Title: C-type lectin domain family 6 member A (Clec6a), Mus musculus

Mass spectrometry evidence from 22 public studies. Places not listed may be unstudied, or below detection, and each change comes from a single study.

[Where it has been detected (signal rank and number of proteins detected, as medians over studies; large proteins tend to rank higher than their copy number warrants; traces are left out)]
* splenic red pulp macrophages — #1300 of 6400 (1 study)
* bone marrow-derived dendritic cells (Mus musculus with Murine coronavirus) — #820 of 2600 (1 study)
* bronchoalveolar lavage fluid — #670 of 1100 (1 study)
* liver-recruited macrophages — #1500 of 4600 (1 study)
* bone marrow-derived dendritic cells — #1200 of 2900 (2 studies, 940 to 1500)
* spinal cord macrophages — #2700 of 8400 (1 study)
* bone marrow-derived macrophages — #3400 of 6600 (2 studies, 2000 to 4700)
* CD8+ T cells — #3900 of 7700 (1 study)
* spleen — #4200 of 8300 (5 studies, 2800 to 5000)
* embryonic fibroblasts — #6200 of 8800 (1 study)

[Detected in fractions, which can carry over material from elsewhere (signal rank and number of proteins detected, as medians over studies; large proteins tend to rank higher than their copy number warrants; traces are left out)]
* bone marrow-derived macrophages, phagosomes — #580 of 2100 (1 study)

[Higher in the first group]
* cytoplasmic fraction of bone marrow cells from INR leukemic mice co-cultured with bone marrow endothelial cells; Compound 27 Elovl1 inhibitor (5 days) vs vehicle: 6.3× (n=3)
* membrane fraction of bone marrow cells from INR leukemic mice co-cultured with bone marrow endothelial cells; Compound 27 Elovl1 inhibitor (7 days) vs vehicle: 1.5× (n=3)
* immortalized adult-derived mouse microglial (IMG) cells; LPS (24 h) vs untreated, in wild type cells: 1.8× (n=3)
* liver of mice; CDAHFD vs regular chow: 1.9× (n=6)
* lung tissue of mice; bleomycin vs saline, in Vcan heterozygous mice: quantified only in Vcan+/- bleomycin (n=3)
* 24 h urine collections from adult LRP2(fl/fl);apoE-Cre mice; proximal tubule megalin deletion vs Cre-negative control, before cardiac arrest and CPR: 20× (n=2)

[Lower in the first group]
* subcutaneous white adipose tissue of male C57BL/6J mice; cold (5 °C) vs thermoneutral (30 °C), 3 weeks: quantified only in sWAT thermoneutral (n=5)